Gallus gallus ubiquitinyl hydrolase 1 (USP39)

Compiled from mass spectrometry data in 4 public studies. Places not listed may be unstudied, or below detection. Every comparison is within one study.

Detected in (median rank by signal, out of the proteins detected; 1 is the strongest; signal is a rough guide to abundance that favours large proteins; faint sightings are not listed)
- DT40 cells: no. 1300 of 4100 (1 study)
- embryonic fibroblasts: no. 1600 of 2300 (1 study)
- brain: no. 3200 of 6300 (1 study)
- liver: no. 3100 of 5300 (1 study)

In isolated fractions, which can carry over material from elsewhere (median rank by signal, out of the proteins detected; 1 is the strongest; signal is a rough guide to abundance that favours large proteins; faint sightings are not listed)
- DT40 cells, chromatin: no. 460 of 5700 (1 study)